Title: VHA-E1 V-type proton ATPase subunit E1 in Arabidopsis thaliana [Q39258]

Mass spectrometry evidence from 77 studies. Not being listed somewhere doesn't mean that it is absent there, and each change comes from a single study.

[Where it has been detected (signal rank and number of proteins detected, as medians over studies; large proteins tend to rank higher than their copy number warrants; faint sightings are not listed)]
- leaf trichomes; no. 10 of 940 (1 study)
- root; no. 180 of 4800 (7 studies, 140 to 520)
- leaf epidermis; no. 160 of 3700 (1 study)
- cultured cells; no. 220 of 3500 (3 studies, 200 to 330)
- leaf epidermis (Arabidopsis thaliana with Fusarium graminearum); no. 240 of 3600 (1 study)
- shoot; no. 270 of 4400 (5 studies, 240 to 830)
- seedling; no. 250 of 3800 (20 studies, middle half 190 to 340)
- cell suspension culture; no. 300 of 4800 (1 study)
- leaf; no. 240 of 2300 (16 studies, middle half 180 to 290)
- seedling (Arabidopsis thaliana with Actinacidiphila bryophytorum); no. 250 of 2400 (1 study)
- whole plant; no. 360 of 4600 (5 studies, 210 to 500)
- seedling (Arabidopsis thaliana with Actinacidiphila cocklensis); no. 250 of 2400 (1 study)
- rosette; no. 320 of 2500 (5 studies, 150 to 800)
- dry seed; no. 440 of 2800 (1 study)
- seed; no. 610 of 4600 (2 studies, 440 to 780)
- mature pollen; no. 1300 of 3700 (1 study)

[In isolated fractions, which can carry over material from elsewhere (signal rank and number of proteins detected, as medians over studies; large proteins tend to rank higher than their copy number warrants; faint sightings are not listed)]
- leaf, membranes; no. 9 of 2600 (1 study)
- root, plasma membrane; no. 16 of 4800 (1 study)
- cultured cells, clathrin-coated vesicles; no. 78 of 3400 (1 study)
- inflorescence, nuclei-enriched extract; no. 150 of 3200 (1 study)
- leaf, Golgi apparatus; no. 84 of 730 (1 study)
- chloroplasts; no. 220 of 3700 (1 study)
- leaf, ammonium sulfate fraction; no. 150 of 1300 (1 study)
- hypocotyl, membranes; no. 160 of 910 (1 study)
- seed, polysomes; no. 510 of 5300 (1 study)
- leaf apoplast, apoplastic fluid (Arabidopsis thaliana with Albugo laibachii); no. 340 of 2000 (1 study)
- leaf apoplast, apoplastic fluid; no. 320 of 1800 (1 study)
- seed, monosomes; no. 640 of 6300 (1 study)
- leaf, cell wall; no. 400 of 2300 (1 study)
- cell suspension culture, soluble fraction; no. 770 of 6000 (1 study)
- shoot, thylakoids; no. 570 of 2600 (1 study)

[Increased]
- roots of Arabidopsis thaliana seedlings; G. diazotrophicus PAL5 volatiles (21 days) vs no volatiles: 2.3-fold (n=3)
- seeds of Arabidopsis thaliana Col-0; 48 h vs 26 h after imbibition: 2.6-fold (n=3)
- seeds of Arabidopsis thaliana Col-0; 72 h vs 48 h after imbibition: 2.3-fold (n=3)

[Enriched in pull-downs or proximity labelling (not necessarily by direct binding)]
- GFP-trap pull-downs from rosette leaves of Arabidopsis thaliana 6 h after Pf0-1 avrRps4 infiltration; SAG101-YFP pull-down vs YFP alone: quantified only in SAG101 WT (n=4)
- transgenic Arabidopsis thaliana seedlings expressing TurboID fusions, grown 16 days on 14N or 15N medium; BIN2-YFP-TurboID vs YFP-YFP-TurboID proximity labeling: 4.1-fold (n=2)
- anti-GFP pull-downs from Arabidopsis thaliana seedlings; GFP-FREE1 pull-down vs GFP alone: quantified only in GFP-FREE1 (n=3)
- anti-GFP pull-downs from 3-week-old Arabidopsis thaliana plants; AtMC3-GFP pull-down vs wild-type (no GFP) pull-down, both well-watered: 3.2-fold (n=4)

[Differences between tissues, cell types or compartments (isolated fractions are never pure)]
- Arabidopsis thaliana; purified trichomes vs trichome-depleted leaf: 3.7-fold higher (n=4)